**IGKV2-29 Immunoglobulin kappa variable 2-29, Homo sapiens [A2NJV5]**

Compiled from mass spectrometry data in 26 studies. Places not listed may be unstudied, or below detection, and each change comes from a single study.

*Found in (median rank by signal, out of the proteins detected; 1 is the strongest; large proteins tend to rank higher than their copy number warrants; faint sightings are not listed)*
- femoral artery  #180 of 3600 (1 study)
- melanoma  #840 of 6100 (2 studies, 150 to 1500)
- aqueous humor  #360 of 780 (3 studies, 92 to 490)
- interventricular septum  #1100 of 5400 (1 study)
- left ventricle myocardium  #940 of 2800 (1 study)
- gingival crevicular fluid  #550 of 880 (1 study)
- ovarian tumor  #1800 of 8900 (1 study)
- lung  #3200 of 7300 (2 studies, 510 to 5800)
- skin  #2300 of 3400 (3 studies, 370 to 2400)

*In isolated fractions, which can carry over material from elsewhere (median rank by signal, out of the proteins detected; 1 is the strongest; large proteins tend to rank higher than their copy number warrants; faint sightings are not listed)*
- blood plasma, depleted of abundant proteins  #150 of 1600 (4 studies, 14 to 190)
- blood serum, depleted of abundant proteins  #130 of 520 (2 studies, 94 to 160)
- urine, extracellular vesicles  #410 of 2800 (2 studies, 120 to 690)
- saliva, extracellular vesicles  #280 of 1100 (1 study)

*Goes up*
- Crohn's disease vs healthy control — intestinal biopsies (ileum or colon) from newly diagnosed, treatment-naive patients and healthy controls — 2.7-fold (n=67)

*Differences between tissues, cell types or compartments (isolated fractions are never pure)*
- extracellular vesicles vs neat plasma — Homo sapiens blood plasma — quantified only in plasma EVs (n=2, technical repeats)